# Arabidopsis thaliana SR34 (Serine/arginine-rich-splicing factor SR34) [O22315]

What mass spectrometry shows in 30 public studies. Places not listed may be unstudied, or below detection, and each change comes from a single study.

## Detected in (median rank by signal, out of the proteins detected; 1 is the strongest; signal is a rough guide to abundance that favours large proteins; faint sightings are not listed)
- mature pollen — no. 420 of 3700 (1 study)
- embryo — no. 380 of 1900 (1 study)
- whole plant — no. 1500 of 6500 (3 studies, 640 to 2200)
- cultured cells — no. 1300 of 3500 (3 studies, 950 to 1400)
- root — no. 1900 of 5700 (6 studies, 1300 to 3000)
- seedling — no. 2100 of 5400 (7 studies, 1600 to 3000)
- shoot — no. 2300 of 5300 (2 studies, 1800 to 2800)
- leaf — no. 1900 of 3200 (3 studies, 1400 to 2100)

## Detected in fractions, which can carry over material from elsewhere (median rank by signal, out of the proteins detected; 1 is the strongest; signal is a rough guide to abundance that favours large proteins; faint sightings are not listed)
- inflorescence, nuclei-enriched extract — no. 570 of 3200 (1 study)

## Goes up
- phosphate vs phosphate-starved, in Arabidopsis thaliana suspension cell cultures: 1.6x (n=4)

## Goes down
- nitrogen starvation vs control with nitrogen, in Arabidopsis thaliana Col-0 plants: 4.7x (n=4)
- nitrogen starvation vs control with nitrogen, in atg5 knockout, in Arabidopsis thaliana plants: 6.6x (n=4)
- nitrogen starvation vs control with nitrogen, in atg7 knockout, in Arabidopsis thaliana plants: 7x (n=4)
- nitrogen starvation vs control with nitrogen, in atg8 nine-gene mutant, in Arabidopsis thaliana plants: 5.2x (n=4)

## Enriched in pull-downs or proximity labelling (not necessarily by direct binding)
- UV crosslinked vs non-crosslinked oligo(dT) capture, in oligo(dT) RNA interactome capture pull-downs from leaves of mature Arabidopsis thaliana Col-0 plants: 5.9x (n=4)
- U1 snRNA pull-down vs lacZ control oligonucleotide, in formaldehyde-crosslinked seedlings of Arabidopsis thaliana, snRNA pull-downs with biotinylated antisense oligonucleotides: quantified only in U1 snRNA (n=3)
- ACINUS-TurboID vs TurboID-YFP control, in streptavidin pull-downs from 10-day-old Arabidopsis thaliana seedlings: 11x (n=3)
- PININ-TurboID vs TurboID-YFP control, in streptavidin pull-downs from 10-day-old Arabidopsis thaliana seedlings: 5x (n=3)
- SR45-TurboID vs TurboID-YFP control, in streptavidin pull-downs from 10-day-old Arabidopsis thaliana seedlings: 12x (n=3)
- ACINUS-VENUS-TurboID pull-down vs YFP-TurboID control pull-down, in anti-GFP pull-downs from total extracts of 10-day-old Arabidopsis thaliana seedlings: 16x (n=3)
- RSB-TurboID pull-down vs YFP-TurboID control, in streptavidin pull-downs from biotin-treated Arabidopsis thaliana seedlings expressing TurboID fusions: 22x (n=3)
- TurboID-ROP6 pull-down vs TurboID-YFP alone, both mock-treated, in streptavidin pull-downs from 7-day-old Arabidopsis thaliana seedlings expressing TurboID-Venus-ROP6 vs streptavidin pull-downs from 7-day-old Arabidopsis thaliana seedlings expressing TurboID-YFP: 9.5x (n=3)
- TurboID-ROP6 pull-down vs TurboID-YFP alone, both IAA-treated, in streptavidin pull-downs from 7-day-old Arabidopsis thaliana seedlings expressing TurboID-Venus-ROP6 vs streptavidin pull-downs from 7-day-old Arabidopsis thaliana seedlings expressing TurboID-YFP: quantified only in ROP6 IAA (n=3)

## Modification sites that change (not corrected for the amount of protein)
- K170 ubiquitination (K-ε-GG) (O22315): dexamethasone (10 µM, 6 h, VND7 induction) vs mock, in VND7-VP16-GR line, in 10-day-old Arabidopsis thaliana seedlings: quantified only in VND7 DEX (n=4)
- S285 phosphorylation (O22315): phosphite vs phosphate-starved, in Arabidopsis thaliana suspension cell cultures: 10x higher (n=3)
- S287 and/or S290 phosphorylation (O22315): phosphate vs phosphite, in Arabidopsis thaliana suspension cell cultures: 10x lower (n=3)